# Mlh1 DNA mismatch repair protein Mlh1, Rattus norvegicus [P97679]

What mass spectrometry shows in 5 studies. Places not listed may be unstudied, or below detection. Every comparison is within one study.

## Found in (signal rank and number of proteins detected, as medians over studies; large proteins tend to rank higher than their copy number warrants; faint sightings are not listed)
* heart primordium — no. 1700 of 7200 (1 study)
* primitive heart tube — no. 2100 of 7100 (1 study)
* spermatids — no. 2400 of 4200 (1 study)
* INS-1 cells — no. 2700 of 5000 (1 study)
* spermatocytes — no. 2600 of 4300 (1 study)
* NR8383 cells — no. 4100 of 6000 (1 study)
* INS-1E cells — no. 6800 of 10000 (1 study)